KDM1A (Lysine-specific histone demethylase), Bos taurus

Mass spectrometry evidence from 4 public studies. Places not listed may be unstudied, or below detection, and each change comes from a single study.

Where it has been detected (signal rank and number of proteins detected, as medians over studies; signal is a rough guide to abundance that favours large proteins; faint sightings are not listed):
• blastocyst | rank 1200 of 2300 (1 study)
• anterior pituitary | rank 2300 of 3800 (1 study)
• myoblasts | rank 2800 of 4800 (1 study)
• testis | rank 2900 of 4400 (1 study)